== ABC transporter domain-containing protein (CHLRE_14g613950v5) in Chlamydomonas reinhardtii ==

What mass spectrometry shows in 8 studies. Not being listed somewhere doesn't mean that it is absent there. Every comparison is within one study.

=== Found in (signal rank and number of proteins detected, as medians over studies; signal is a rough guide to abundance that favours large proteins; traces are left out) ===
• cultured cells; no. 1800 of 3600 (5 studies, 1500 to 3500)

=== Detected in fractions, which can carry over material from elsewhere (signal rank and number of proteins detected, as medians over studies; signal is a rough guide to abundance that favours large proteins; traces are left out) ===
• cultured cells, extracellular vesicles; no. 74 of 1400 (1 study)
• cultured cells, cilia; no. 160 of 820 (1 study)
• cilia; no. 280 of 1100 (1 study)